== LRRTM4 (Leucine-rich repeat transmembrane neuronal protein 4) in Homo sapiens ==

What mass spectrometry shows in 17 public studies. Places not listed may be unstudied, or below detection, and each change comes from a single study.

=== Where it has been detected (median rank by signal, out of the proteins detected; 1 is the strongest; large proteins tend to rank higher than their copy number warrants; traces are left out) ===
- cerebral cortex  #2900 of 6200 (2 studies, 2700 to 3100)
- white matter  #3600 of 6900 (1 study)
- temporal cortex  #3100 of 4800 (2 studies, 2800 to 3300)
- brain  #3400 of 5500 (2 studies, 2900 to 3900)
- prefrontal cortex  #4400 of 8500 (1 study)
- iPSC-derived dopaminergic neurons  #4700 of 8800 (1 study)
- iPSC-derived neurons  #5000 of 7600 (2 studies, 4200 to 5700)
- lymphoma cell lines  #6100 of 9100 (1 study)

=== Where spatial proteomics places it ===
- plasma membrane  iNeurons

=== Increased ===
- 10-week cortical organoids differentiated from human induced pluripotent stem cells vs human induced pluripotent stem cells (UCLiOO017-A-1 line); cortical organoids (IDMA medium) vs undifferentiated iPSCs: quantified only in IDMA organoid (n=3)
- human iPSC-derived cells carrying doxycycline-inducible NGN2, cultured feeder-free; day 7 of neuronal induction vs undifferentiated iPSCs: 5× (n=3)
- human iPSC-derived cells carrying doxycycline-inducible NGN2, cultured feeder-free; day 14 of neuronal induction vs undifferentiated iPSCs: 2.7× (n=3)
- human KOLF2.1J iPSCs differentiated into neurons in culture; day 7 of neuronal differentiation vs undifferentiated iPSCs: 4.8× (n=5)
- human KOLF2.1J iPSCs differentiated into neurons in culture; day 10 of neuronal differentiation vs undifferentiated iPSCs: 3.4× (n=5)
- human KOLF2.1J iPSCs differentiated into neurons in culture; day 14 of neuronal differentiation vs undifferentiated iPSCs: 4.6× (n=5)
- human KOLF2.1J iPSCs differentiated into neurons in culture; day 21 of neuronal differentiation vs undifferentiated iPSCs: 5.1× (n=5)
- human KOLF2.1J iPSCs differentiated into neurons in culture; day 28 of neuronal differentiation vs undifferentiated iPSCs: 4.9× (n=5)

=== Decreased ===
- brain microvessels isolated from post-mortem human cortex; development group (neonates and infants) vs children and adults: 3.9× (n=10)
- laser-microdissected grey matter of temporal cortex from human post-mortem brain; semantic dementia vs non-demented controls: 1.7× (n=22)